Title: Proteome of human A549 lung adenocarcinoma cells prepared by a single-tip low-input method (rows 1–209 of 837)

A549 cells, a widely used human lung adenocarcinoma line, were lysed by freeze-thaw, digested and tagged within a single STAGE tip without transferring the sample. The aim was to reduce sample loss when preparing very small cell numbers for mass spectrometry. This sample was labelled with the non-multiplexed TMTzero reagent, and proteins were ranked by spectral counts.

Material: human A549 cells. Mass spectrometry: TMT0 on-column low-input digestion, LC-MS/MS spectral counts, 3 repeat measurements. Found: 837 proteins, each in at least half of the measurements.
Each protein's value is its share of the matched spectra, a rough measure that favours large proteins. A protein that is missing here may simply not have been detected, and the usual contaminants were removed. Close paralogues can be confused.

PLEC (Plectin): 15000 ppm; KRT8 (Keratin, type II cytoskeletal 8): 10000 ppm; HSPA8 (Heat shock cognate 71 kDa protein): 10000 ppm; ALDH1A1 (Aldehyde dehydrogenase 1A1): 9900 ppm; ENO1 (Alpha-enolase): 9800 ppm; EEF2 (Elongation factor 2): 9600 ppm; ACTN4 (Alpha-actinin-4): 9500 ppm; MYH9 (Myosin-9): 9400 ppm; ACLY (ATP-citrate synthase): 8800 ppm; FASN (Fatty acid synthase): 8600 ppm; HSPD1 (60 kDa heat shock protein, mitochondrial): 8300 ppm; TUBB (Tubulin beta chain): 8200 ppm; AKR1B10 (Aldo-keto reductase family 1 member B10): 8200 ppm; TKT (Transketolase): 8100 ppm; CLTC (Clathrin heavy chain 1): 8000 ppm; GAPDH (Glyceraldehyde-3-phosphate dehydrogenase): 8000 ppm; ANXA1 (Annexin A1): 7600 ppm; HSP90AB1 (Heat shock protein HSP 90-beta): 7200 ppm; ANXA2 (Annexin A2): 7000 ppm; EEF1A1 (Elongation factor 1-alpha 1): 6900 ppm.
DYNC1H1 (Cytoplasmic dynein 1 heavy chain 1): 6800 ppm; G6PD (Glucose-6-phosphate 1-dehydrogenase): 6700 ppm; AKR1C3 (Aldo-keto reductase family 1 member C3): 6500 ppm; FLNB (Filamin-B): 6500 ppm; PFKP (ATP-dependent 6-phosphofructokinase, platelet type): 6100 ppm; HSPA1B (Heat shock 70 kDa protein 1B): 6000 ppm; KRT18 (Keratin, type I cytoskeletal 18): 6000 ppm; UGDH (UDP-glucose 6-dehydrogenase): 5800 ppm; VIM (Vimentin): 5600 ppm; HSPA5 (Endoplasmic reticulum chaperone BiP): 5600 ppm; TUBA1A (Tubulin alpha-1A chain): 5500 ppm; ALDH3A1 (Aldehyde dehydrogenase, dimeric NADP-preferring): 5200 ppm; PKM (Pyruvate kinase PKM): 4900 ppm; AHNAK (Neuroblast differentiation-associated protein AHNAK): 4900 ppm; TXNRD1 (Thioredoxin reductase 1, cytoplasmic): 4800 ppm; NCL (Nucleolin): 4700 ppm; HSPA4 (Heat shock 70 kDa protein 4): 4600 ppm; NAMPT (Nicotinamide phosphoribosyltransferase): 4500 ppm; LMNA (Prelamin-A/C): 4500 ppm; VCP (Transitional endoplasmic reticulum ATPase): 4500 ppm.
PGK1 (Phosphoglycerate kinase 1): 4400 ppm; RPL4 (Large ribosomal subunit protein uL4): 4300 ppm; CCT2 (T-complex protein 1 subunit beta): 4300 ppm; CCT3 (T-complex protein 1 subunit gamma): 4300 ppm; KRT7 (Keratin, type II cytoskeletal 7): 4200 ppm; RPS3A (Small ribosomal subunit protein eS1): 4200 ppm; CCT7 (T-complex protein 1 subunit eta): 4200 ppm; CCT8 (T-complex protein 1 subunit theta): 4100 ppm; GPI (Glucose-6-phosphate isomerase): 4100 ppm; MTHFD1 (C-1-tetrahydrofolate synthase, cytoplasmic): 4000 ppm; CCT5 (T-complex protein 1 subunit epsilon): 4000 ppm; CCT6A (T-complex protein 1 subunit zeta): 3900 ppm; PDIA3 (Protein disulfide-isomerase A3): 3800 ppm; PABPC1 (Polyadenylate-binding protein 1): 3800 ppm; TPI1 (Triosephosphate isomerase): 3700 ppm; H2BC12 (Histone H2B type 1-K): 3700 ppm; EIF4A1 (Eukaryotic initiation factor 4A-I): 3700 ppm; STIP1 (Stress-induced-phosphoprotein 1): 3700 ppm; RPS4X (Small ribosomal subunit protein eS4, X isoform): 3700 ppm; MAP1B (Microtubule-associated protein 1B): 3700 ppm.
RPL3 (Large ribosomal subunit protein uL3): 3600 ppm; EEF1G (Elongation factor 1-gamma): 3600 ppm; AARS1 (Alanine--tRNA ligase, cytoplasmic): 3500 ppm; HSP90B1 (Endoplasmin): 3500 ppm; TCP1 (T-complex protein 1 subunit alpha): 3500 ppm; UBA1 (Ubiquitin-like modifier-activating enzyme 1): 3500 ppm; RPS3 (Small ribosomal subunit protein uS3): 3500 ppm; PYGB (Glycogen phosphorylase, brain form): 3500 ppm; LDHA (L-lactate dehydrogenase A chain): 3300 ppm; RPL7A (Large ribosomal subunit protein eL8): 3300 ppm; EZR (Ezrin): 3300 ppm; CFL1 (Cofilin-1): 3100 ppm; HNRNPK (Heterogeneous nuclear ribonucleoprotein K): 3100 ppm; ATP5F1A (ATP synthase F(1) complex subunit alpha, mitochondrial): 3100 ppm; AKR1C1 (Aldo-keto reductase family 1 member C1): 3100 ppm; RPS2 (Small ribosomal subunit protein uS5): 3000 ppm; FLNA (Filamin-A): 3000 ppm; PGAM1 (Phosphoglycerate mutase 1): 3000 ppm; HSPH1 (Heat shock protein 105 kDa): 3000 ppm; RPL7 (Large ribosomal subunit protein uL30): 2900 ppm.
H4C1 (Histone H4): 2900 ppm; RACK1 (Small ribosomal subunit protein RACK1): 2900 ppm; RPLP0 (Large ribosomal subunit protein uL10): 2800 ppm; RPL10A (Large ribosomal subunit protein uL1): 2800 ppm; HSPA9 (Stress-70 protein, mitochondrial): 2800 ppm; RAN (GTP-binding nuclear protein Ran): 2700 ppm; TPM4 (Tropomyosin alpha-4 chain): 2700 ppm; EIF3A (Eukaryotic translation initiation factor 3 subunit A): 2700 ppm; PA2G4 (Proliferation-associated protein 2G4): 2700 ppm; PGD (6-phosphogluconate dehydrogenase, decarboxylating): 2600 ppm; PDIA4 (Protein disulfide-isomerase A4): 2600 ppm; PFN1 (Profilin-1): 2600 ppm; RPS9 (Small ribosomal subunit protein uS4): 2500 ppm; ANXA4 (Annexin A4): 2500 ppm; RPL6 (Large ribosomal subunit protein eL6): 2500 ppm; RPL10 (Large ribosomal subunit protein uL16): 2500 ppm; P4HB (Protein disulfide-isomerase): 2500 ppm; TARS1 (Threonine--tRNA ligase 1, cytoplasmic): 2500 ppm; MDH2 (Malate dehydrogenase, mitochondrial): 2500 ppm; SLC3A2 (Amino acid transporter heavy chain SLC3A2): 2500 ppm.
RPS6 (Small ribosomal subunit protein eS6): 2400 ppm; GSR (Glutathione reductase, mitochondrial): 2400 ppm; MVP (Major vault protein): 2400 ppm; ATP5F1B (ATP synthase F(1) complex subunit beta, mitochondrial): 2400 ppm; HSPE1 (10 kDa heat shock protein, mitochondrial): 2400 ppm; DDX3X (ATP-dependent RNA helicase DDX3X): 2300 ppm; EPRS1 (Bifunctional glutamate/proline--tRNA ligase): 2300 ppm; RPS19 (Small ribosomal subunit protein eS19): 2300 ppm; FSCN1 (Fascin): 2300 ppm; HNRNPA2B1 (Heterogeneous nuclear ribonucleoproteins A2/B1): 2300 ppm; HNRNPU (Heterogeneous nuclear ribonucleoprotein U): 2300 ppm; PTGR1 (Prostaglandin reductase 1): 2300 ppm; ATIC (Bifunctional purine biosynthesis protein ATIC): 2200 ppm; EIF5A (Eukaryotic translation initiation factor 5A-1): 2200 ppm; DHX9 (ATP-dependent RNA helicase A): 2200 ppm; SPTAN1 (Spectrin alpha chain, non-erythrocytic 1): 2200 ppm; CCT4 (T-complex protein 1 subunit delta): 2200 ppm; TALDO1 (Transaldolase): 2200 ppm; ACTN1 (Alpha-actinin-1): 2100 ppm; XRCC5 (X-ray repair cross-complementing protein 5): 2100 ppm.
NME2 (Nucleoside diphosphate kinase B): 2100 ppm; XRCC6 (X-ray repair cross-complementing protein 6): 2100 ppm; DDX5 (Probable ATP-dependent RNA helicase DDX5): 2100 ppm; DPYSL2 (Dihydropyrimidinase-related protein 2): 2100 ppm; H1-3 (Histone H1.3): 2100 ppm; RPS8 (Small ribosomal subunit protein eS8): 2000 ppm; AHCY (Adenosylhomocysteinase): 2000 ppm; RARS1 (Arginine--tRNA ligase, cytoplasmic): 2000 ppm; RPL23A (Large ribosomal subunit protein uL23): 2000 ppm; RPS16 (Small ribosomal subunit protein uS9): 2000 ppm; KYNU (Kynureninase): 2000 ppm; HNRNPA1 (Heterogeneous nuclear ribonucleoprotein A1): 2000 ppm; KPNB1 (Importin subunit beta-1): 2000 ppm; H2AC14 (Histone H2A type 1-J): 1900 ppm; RPL8 (Large ribosomal subunit protein uL2): 1900 ppm; PCBP1 (Poly(rC)-binding protein 1): 1900 ppm; DARS1 (Aspartate--tRNA ligase, cytoplasmic): 1900 ppm; RPS23 (Small ribosomal subunit protein uS12): 1800 ppm; GARS1 (Glycine--tRNA ligase): 1800 ppm; IQGAP1 (Ras GTPase-activating-like protein IQGAP1): 1800 ppm.
PSMA1 (Proteasome subunit alpha type-1): 1800 ppm; PSMA7 (Proteasome subunit alpha type-7): 1800 ppm; RPSA (Small ribosomal subunit protein uS2): 1800 ppm; RPL5 (Large ribosomal subunit protein uL18): 1800 ppm; AKR1B1 (Aldo-keto reductase family 1 member B1): 1800 ppm; RPS7 (Small ribosomal subunit protein eS7): 1800 ppm; TUBB4B (Tubulin beta-4B chain): 1800 ppm; PPIB (Peptidyl-prolyl cis-trans isomerase B): 1800 ppm; TUFM (Elongation factor Tu, mitochondrial): 1800 ppm; RPL15 (Large ribosomal subunit protein eL15): 1700 ppm; HSPB1 (Heat shock protein beta-1): 1700 ppm; SLC25A5 (ADP/ATP translocase 2): 1700 ppm; LDHB (L-lactate dehydrogenase B chain): 1700 ppm; DSP (Desmoplakin): 1700 ppm; RDX (Radixin): 1700 ppm; RPL13A (Large ribosomal subunit protein uL13): 1700 ppm; GDI2 (Rab GDP dissociation inhibitor beta): 1700 ppm; RPS10 (Small ribosomal subunit protein eS10): 1700 ppm; RPS11 (Small ribosomal subunit protein uS17): 1700 ppm; RPS5 (Small ribosomal subunit protein uS7): 1700 ppm.
IMPDH2 (Inosine-5'-monophosphate dehydrogenase 2): 1600 ppm; SYNCRIP (Heterogeneous nuclear ribonucleoprotein Q): 1600 ppm; CAP1 (Adenylyl cyclase-associated protein 1): 1600 ppm; RPS18 (Small ribosomal subunit protein uS13): 1600 ppm; PRDX6 (Peroxiredoxin-6): 1600 ppm; KARS1 (Lysine--tRNA ligase): 1600 ppm; RPL18A (Large ribosomal subunit protein eL20): 1600 ppm; PDCD6IP (Programmed cell death 6-interacting protein): 1600 ppm; LASP1 (LIM and SH3 domain protein 1): 1600 ppm; EIF3CL (Eukaryotic translation initiation factor 3 subunit C-like protein): 1600 ppm; RPL13 (Large ribosomal subunit protein eL13): 1600 ppm; AKR1C2 (Aldo-keto reductase family 1 member C2): 1600 ppm; RPL27A (Large ribosomal subunit protein uL15): 1500 ppm; RPL23 (Large ribosomal subunit protein uL14): 1500 ppm; MDH1 (Malate dehydrogenase, cytoplasmic): 1500 ppm; PHB1 (Prohibitin 1): 1500 ppm; VDAC1 (Non-selective voltage-gated ion channel VDAC1): 1500 ppm; H3C1 (Histone H3.1): 1500 ppm; IGF2BP1 (Insulin-like growth factor 2 mRNA-binding protein 1): 1500 ppm; TGM2 (Protein-glutamine gamma-glutamyltransferase 2): 1500 ppm.
PAICS (Bifunctional phosphoribosylaminoimidazole carboxylase/phosphoribosylaminoimidazole succinocarboxamide synthetase): 1400 ppm; SND1 (Staphylococcal nuclease domain-containing protein 1): 1400 ppm; RPS13 (Small ribosomal subunit protein uS15): 1400 ppm; GSPT1 (Eukaryotic peptide chain release factor GTP-binding subunit ERF3A): 1400 ppm; BLVRB (Flavin reductase (NADPH)): 1400 ppm; RPL14 (Large ribosomal subunit protein eL14): 1400 ppm; SFPQ (Splicing factor, proline- and glutamine-rich): 1400 ppm; SPTBN1 (Spectrin beta chain, non-erythrocytic 1): 1400 ppm; NPM1 (Nucleophosmin): 1400 ppm; CBR1 (Carbonyl reductase [NADPH] 1): 1400 ppm; DSTN (Destrin): 1400 ppm; EIF3B (Eukaryotic translation initiation factor 3 subunit B): 1400 ppm; PSMA2 (Proteasome subunit alpha type-2): 1300 ppm; GCN1 (Stalled ribosome sensor GCN1): 1300 ppm; RPS15A (Small ribosomal subunit protein uS8): 1300 ppm; PSMA6 (Proteasome subunit alpha type-6): 1300 ppm; RPL12 (Large ribosomal subunit protein uL11): 1300 ppm; PDIA6 (Protein disulfide-isomerase A6): 1300 ppm; SERBP1 (SERPINE1 mRNA-binding protein 1): 1300 ppm; FKBP4 (Peptidyl-prolyl cis-trans isomerase FKBP4): 1300 ppm.
ACTC1 (Actin, alpha cardiac muscle 1): 1300 ppm; RPL9 (Large ribosomal subunit protein uL6): 1300 ppm; CAD (Multifunctional protein CAD): 1300 ppm; KPNA2 (Importin subunit alpha-1): 1300 ppm; AGR2 (Anterior gradient protein 2 homolog): 1300 ppm; OLA1 (Obg-like ATPase 1): 1300 ppm; RPS25 (Small ribosomal subunit protein eS25): 1300 ppm; RPL30 (Large ribosomal subunit protein eL30): 1300 ppm; HMGB1 (High mobility group protein B1): 1300 ppm.

Alongside cytoskeletal proteins, chaperones and glycolytic enzymes, several detoxifying and NADPH-producing enzymes rank highly, including AKR1B10, AKR1C3, ALDH3A1, ALDH1A1, TXNRD1 and G6PD. This matches the constitutive NRF2 antioxidant programme well known in A549 cells. Spectral counts favour large proteins, which is why plectin, filamin-B and dynein heavy chain sit near the top.